== I7G7L7 (Macaca fascicularis brain cDNA clone: QflA-23093, similar to human nascent-polypeptide-associated complex alpha polypeptide(NACA), mRNA, RefSeq: NM_005594.2) in Macaca fascicularis ==

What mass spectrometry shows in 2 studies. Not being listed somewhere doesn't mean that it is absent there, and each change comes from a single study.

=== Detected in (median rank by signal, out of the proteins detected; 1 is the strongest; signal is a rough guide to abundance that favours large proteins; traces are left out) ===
* spinal cord: rank 1800 of 5200 (1 study)
* cerebral cortex: rank 1900 of 5300 (1 study)

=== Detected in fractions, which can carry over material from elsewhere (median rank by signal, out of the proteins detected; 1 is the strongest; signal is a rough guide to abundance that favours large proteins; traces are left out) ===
* cerebral cortex, synaptosomes: rank 940 of 7900 (1 study)